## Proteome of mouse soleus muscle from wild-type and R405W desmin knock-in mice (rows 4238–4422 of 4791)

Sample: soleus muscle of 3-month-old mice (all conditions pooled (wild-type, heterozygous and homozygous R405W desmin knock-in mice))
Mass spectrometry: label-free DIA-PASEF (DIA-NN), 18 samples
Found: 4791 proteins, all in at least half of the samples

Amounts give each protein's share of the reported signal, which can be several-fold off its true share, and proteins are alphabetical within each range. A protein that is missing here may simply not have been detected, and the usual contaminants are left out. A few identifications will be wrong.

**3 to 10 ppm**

| Gene | Accession | Protein |
| --- | --- | --- |
| Adam9 | Q61072 | Disintegrin and metalloproteinase domain-containing protein 9 |
| Adamtsl4 | Q80T21 | ADAMTS-like protein 4 |
| Adissp | Q9D1K7 | Adipose-secreted signaling protein |
| Agap3 | Q8VHH5 | Arf-GAP with GTPase, ANK repeat and PH domain-containing protein 3 |
| Agpat2 | Q8K3K7 | 1-acyl-sn-glycerol-3-phosphate acyltransferase beta |
| Alg13 | Q9D8C3 | UDP-N-acetylglucosamine transferase subunit ALG13 |
| Alkbh5 | Q3TSG4 | RNA demethylase ALKBH5 |
| Anapc2 | Q8BZQ7 | Anaphase-promoting complex subunit 2 |
| Ankrd23 | Q812A3 | Ankyrin repeat domain-containing protein 23 |
| Ap4s1 | Q9WVL1 | AP-4 complex subunit sigma-1 |
| Apob | E9Q414 | Apolipoprotein B-100 |
| Arhgef17 | Q80U35 | Rho guanine nucleotide exchange factor 17 |
| Arrdc2 | Q9D668 | Arrestin domain-containing protein 2 |
| Atp1a3 | Q6PIC6 | Sodium/potassium-transporting ATPase subunit alpha-3 |
| Bak1 | O08734 | Bcl-2 homologous antagonist/killer |
| Bcar1 | Q61140 | Breast cancer anti-estrogen resistance protein 1 |
| Bcas1 | Q80YN3 | Breast carcinoma-amplified sequence 1 homolog |
| Bcr/Abr | Q6PAJ1 | Breakpoint cluster region protein |
| Brd3 | Q8K2F0 | Bromodomain-containing protein 3 |
| Camsap1 | A2AHC3 | Calmodulin-regulated spectrin-associated protein 1 |
| Casc3 | Q8K3W3 | Protein CASC3 |
| Caskin2 | Q8VHK1 | Caskin-2 |
| Ccdc50 | Q810U5 | Coiled-coil domain-containing protein 50 |
| Cdkn2aip | Q8BI72 | CDKN2A-interacting protein |
| Cend1 | Q9JKC6 | Cell cycle exit and neuronal differentiation protein 1 |
| Cep170 | Q6A065 | Centrosomal protein of 170 kDa |
| Chmp6 | P0C0A3 | Charged multivesicular body protein 6 |
| Clec16a | Q80U30 | Protein CLEC16A |
| Cnot1 | Q6ZQ08 | CCR4-NOT transcription complex subunit 1 |
| Cog3 | Q8CI04 | Conserved oligomeric Golgi complex subunit 3 |
| Col6a5 | A6H584 | Collagen alpha-5(VI) chain |
| Commd3 | Q63829 | COMM domain-containing protein 3 |
| Cpe | Q00493 | Carboxypeptidase E |
| Cstf2t/Cstf2 | Q8C7E9 | Cleavage stimulation factor subunit 2 tau variant |
| Cwc22 | Q8C5N3 | Pre-mRNA-splicing factor CWC22 homolog |
| Cyfip2 | Q5SQX6 | Cytoplasmic FMR1-interacting protein 2 |
| Cyp20a1 | Q8BKE6 | Cytochrome P450 20A1 |
| Cyp2f2 | P33267 | Cytochrome P450 2F2 |
| Daam1 | Q8BPM0 | Disheveled-associated activator of morphogenesis 1 |
| Def8 | Q99J78 | Differentially expressed in FDCP 8 |
| Dhx32 | Q8BZS9 | Putative pre-mRNA-splicing factor ATP-dependent RNA helicase DHX32 |
| Dmwd | Q08274 | Dystrophia myotonica WD repeat-containing protein |
| Dmxl1 | Q6PNC0 | DmX-like protein 1 |
| Dnajc9 | Q91WN1 | DnaJ homolog subfamily C member 9 |
| Dtnbp1 | Q91WZ8 | Dysbindin |
| Dtx3l | Q3UIR3 | E3 ubiquitin-protein ligase DTX3L |
| Dusp26 | Q9D700 | Dual specificity protein phosphatase 26 |
| Ece1 | Q4PZA2 | Endothelin-converting enzyme 1 |
| Eef1akmt4/Eef1akmt4-Ece2 | P0DPE0 | EEF1A lysine methyltransferase 4 |
| Eif4e2 | Q8BMB3 | Eukaryotic translation initiation factor 4E type 2 |
| Emg1 | O35130 | Ribosomal RNA small subunit methyltransferase NEP1 |
| Emsy | Q8BMB0 | BRCA2-interacting transcriptional repressor EMSY |
| Esrrg/Esrrb | P62509 | Estrogen-related receptor gamma |
| Fam114a1 | Q9D281 | Protein Noxp20 |
| Fbxl3 | Q8C4V4 | F-box/LRR-repeat protein 3 |
| Fchsd2 | Q3USJ8 | F-BAR and double SH3 domains protein 2 |
| Fgfrl1 | Q91V87 | Fibroblast growth factor receptor-like 1 |
| Filip1l | Q6P6L0 | Filamin A-interacting protein 1-like |
| Ftsj3 | Q9DBE9 | pre-rRNA 2'-O-ribose RNA methyltransferase FTSJ3 |
| Fut11 | Q8BHC9 | GDP-fucose protein O-fucosyltransferase 4 |
| Fv4 | P11370 | Retrovirus-related Env polyprotein from Fv-4 locus |
| Gan | Q8CA72 | Gigaxonin |
| Gatad2a | Q8CHY6 | Transcriptional repressor p66 alpha |
| Gdpgp1 | Q3TLS3 | GDP-D-glucose phosphorylase 1 |
| Gfpt2 | Q9Z2Z9 | Glutamine--fructose-6-phosphate aminotransferase [isomerizing] 2 |
| Glmn | Q8BZM1 | Glomulin |
| Gpaa1 | Q9WTK3 | GPI-anchor transamidase component GPAA1 |
| Gpc6 | Q9R087 | Glypican-6 |
| Gpn1 | Q8VCE2 | GPN-loop GTPase 1 |
| Gsta1/Gsta3/Gsta2 | P13745 | Glutathione S-transferase A1 |
| Haus1 | Q8BHX1 | HAUS augmin-like complex subunit 1 |
| Hbp1 | Q8R316 | HMG box-containing protein 1 |
| Hexim1 | Q8R409 | Protein HEXIM1 |
| Homer3 | Q99JP6 | Homer protein homolog 3 |
| Ifih1 | Q8R5F7 | Interferon-induced helicase C domain-containing protein 1 |
| Igfbp5 | Q07079 | Insulin-like growth factor-binding protein 5 |
| Igfbp7 | Q61581 | Insulin-like growth factor-binding protein 7 |
| Ikbip | Q9DBZ1 | Inhibitor of nuclear factor kappa-B kinase-interacting protein |
| Ikbkg | O88522 | NF-kappa-B essential modulator |
| Imp3 | Q921Y2 | U3 small nucleolar ribonucleoprotein protein IMP3 |
| Ipo11 | Q8K2V6 | Importin-11 |
| Iqgap2 | Q3UQ44 | Ras GTPase-activating-like protein IQGAP2 |
| Irak1 | Q62406 | Interleukin-1 receptor-associated kinase 1 |
| Irs1 | P35569 | Insulin receptor substrate 1 |
| Isy1 | Q69ZQ2 | Pre-mRNA-splicing factor ISY1 homolog |
| Itpkc | Q7TS72 | Inositol-trisphosphate 3-kinase C |
| Kbtbd12 | Q9D618 | Kelch repeat and BTB domain-containing protein 12 |
| Kctd5 | Q8VC57 | BTB/POZ domain-containing protein KCTD5 |
| Kdm1a | Q6ZQ88 | Lysine-specific histone demethylase 1A |
| Kdm3b | Q6ZPY7 | Lysine-specific demethylase 3B |
| Las1l | A2BE28 | Ribosomal biogenesis protein LAS1L |
| Lpar1 | P61793 | Lysophosphatidic acid receptor 1 |
| Magt1 | Q9CQY5 | Dolichyl-diphosphooligosaccharide--protein glycosyltransferase subunit MAGT1 |
| Manba | Q8K2I4 | Beta-mannosidase |
| Map2 | P20357 | Microtubule-associated protein 2 |
| Map4k4 | P97820 | Mitogen-activated protein kinase kinase kinase kinase 4 |
| Mb21d2 | Q8C525 | Nucleotidyltransferase MB21D2 |
| Mcl1 | P97287 | Induced myeloid leukemia cell differentiation protein Mcl-1 homolog |
| Mif4gd | Q3UBZ5 | MIF4G domain-containing protein |
| Mospd2 | Q9CWP6 | Motile sperm domain-containing protein 2 |
| Mprip | P97434 | Myosin phosphatase Rho-interacting protein |
| Msh2 | P43247 | DNA mismatch repair protein Msh2 |
| Mtmr2 | Q9Z2D1 | Phosphatidylinositol-3,5-bisphosphate 3-phosphatase MTMR2 |
| Mtmr9 | Q9Z2D0 | Myotubularin-related protein 9 |
| Mtus1 | Q5HZI1 | Microtubule-associated tumor suppressor 1 homolog |
| Mycbp2 | Q7TPH6 | E3 ubiquitin-protein ligase MYCBP2 |
| Myo6 | Q64331 | Unconventional myosin-VI |
| Naa30 | Q8CES0 | N-alpha-acetyltransferase 30 |
| Nat9 | Q3UG98 | Alpha/beta-tubulin-N-acetyltransferase 9 |
| Ncdn | Q9Z0E0 | Neurochondrin |
| Nfatc2 | Q60591 | Nuclear factor of activated T-cells, cytoplasmic 2 |
| Nfic | P70255 | Nuclear factor 1 C-type |
| Nop10 | Q9CQS2 | H/ACA ribonucleoprotein complex subunit 3 |
| Otud7b | B2RUR8 | OTU domain-containing protein 7B |
| Parn | Q8VDG3 | Poly(A)-specific ribonuclease PARN |
| Pcgf5 | Q3UK78 | Polycomb group RING finger protein 5 |
| Pcif1 | P59114 | mRNA (2'-O-methyladenosine-N(6)-)-methyltransferase |
| Pde2a | Q922S4 | cGMP-dependent 3',5'-cyclic phosphodiesterase |
| Pdxp | P60487 | Chronophin |
| Phactr4 | Q501J7 | Phosphatase and actin regulator 4 |
| Pigk | Q9CXY9 | GPI-anchor transamidase |
| Pja2 | Q80U04 | E3 ubiquitin-protein ligase Praja-2 |
| Plcl1 | Q3USB7 | Inactive phospholipase C-like protein 1 |
| Plcl2 | Q8K394 | Inactive phospholipase C-like protein 2 |
| Plxnd1 | Q3UH93 | Plexin-D1 |
| Poldip3 | Q8BG81 | Polymerase delta-interacting protein 3 |
| Prrc2b | Q7TPM1 | Protein PRRC2B |
| Ptp4a3 | Q9D658 | Protein tyrosine phosphatase type IVA 3 |
| Pum1 | Q80U78 | Pumilio homolog 1 |
| Pus7 | Q91VU7 | Pseudouridylate synthase 7 homolog |
| Pygl | Q9ET01 | Glycogen phosphorylase, liver form |
| Rbm20 | Q3UQS8 | RNA-binding protein 20 |
| Relch | Q148V7 | RAB11-binding protein RELCH |
| Rfc3 | Q8R323 | Replication factor C subunit 3 |
| Rmnd5b | Q91YQ7 | E3 ubiquitin-protein transferase RMND5B |
| Rnf25 | Q9QZR0 | E3 ubiquitin-protein ligase RNF25 |
| Rnf6 | Q9DBU5 | E3 ubiquitin-protein ligase RNF6 |
| Rngtt | O55236 | mRNA-capping enzyme |
| RO60 | O08848 | RNA-binding protein Ro60 |
| Rock1 | P70335 | Rho-associated protein kinase 1 |
| Sap18 | O55128 | Histone deacetylase complex subunit SAP18 |
| Scrib | Q80U72 | Protein scribble homolog |
| Sdhaf2 | Q8C6I2 | Succinate dehydrogenase assembly factor 2, mitochondrial |
| Sec23b | Q9D662 | Protein transport protein Sec23B |
| Selenop | P70274 | Selenoprotein P |
| Smarce1 | O54941 | SWI/SNF-related matrix-associated actin-dependent regulator of chromatin subfamily E member 1 |
| Smchd1 | Q6P5D8 | Structural maintenance of chromosomes flexible hinge domain-containing protein 1 |
| Sos1 | Q62245 | Son of sevenless homolog 1 |
| Spats2l | Q91WJ7 | SPATS2-like protein |
| Ssc5d | Q8BV57 | Soluble scavenger receptor cysteine-rich domain-containing protein SSC5D |
| Stab1 | Q8R4Y4 | Stabilin-1 |
| Stambp | Q9CQ26 | STAM-binding protein |
| Stx2 | Q00262 | Syntaxin-2 |
| Sumf1 | Q8R0F3 | Formylglycine-generating enzyme |
| Sumo3 | Q9Z172 | Small ubiquitin-related modifier 3 |
| Synj2 | Q9D2G5 | Synaptojanin-2 |
| Tbc1d13 | Q8R3D1 | TBC1 domain family member 13 |
| Tfip11 | Q9ERA6 | Tuftelin-interacting protein 11 |
| Tgoln2/Tgoln1 | Q62314 | Trans-Golgi network integral membrane protein 2 |
| Tmcc1 | Q69ZZ6 | Transmembrane and coiled-coil domains protein 1 |
| Tmcc3 | Q8R310 | Transmembrane and coiled-coil domain protein 3 |
| Tmem214 | Q8BM55 | Transmembrane protein 214 |
| Tmem87a | Q8BXN9 | Transmembrane protein 87A |
| Top3b | Q9Z321 | DNA topoisomerase 3-beta-1 |
| Tp53bp1 | P70399 | TP53-binding protein 1 |
| Trex1 | Q91XB0 | Three-prime repair exonuclease 1 |
| Trim3 | Q9R1R2 | Tripartite motif-containing protein 3 |
| Trub2 | Q91WG3 | Pseudouridylate synthase TRUB2, mitochondrial |
| Ubl3 | Q9Z2M6 | Ubiquitin-like protein 3 |
| Umps | P13439 | Uridine 5'-monophosphate synthase |
| Urm1 | Q9D2P4 | Ubiquitin-related modifier 1 |
| Usp39 | Q3TIX9 | Ubiquitin carboxyl-terminal hydrolase 39 |
| Usp8 | Q80U87 | Ubiquitin carboxyl-terminal hydrolase 8 |
| Utp11 | Q9CZJ1 | Probable U3 small nucleolar RNA-associated protein 11 |
| Vps39 | Q8R5L3 | Vam6/Vps39-like protein |
| Wdr48 | Q8BH57 | WD repeat-containing protein 48 |
| Wdr73 | Q9CWR1 | Integrator complex assembly factor WDR73 |
| Wdr77 | Q99J09 | Methylosome protein WDR77 |
| Wdsub1 | Q9D0I6 | WD repeat, SAM and U-box domain-containing protein 1 |
| Wsb2 | O54929 | WD repeat and SOCS box-containing protein 2 |
| Ylpm1 | Q9R0I7 | YLP motif-containing protein 1 |
| Ypel5 | P62700 | Protein yippee-like 5 |
| Zcchc8 | Q9CYA6 | Zinc finger CCHC domain-containing protein 8 |
| Zmat2 | Q9CPW7 | Zinc finger matrin-type protein 2 |
| Znfx1 | Q8R151 | NFX1-type zinc finger-containing protein 1 |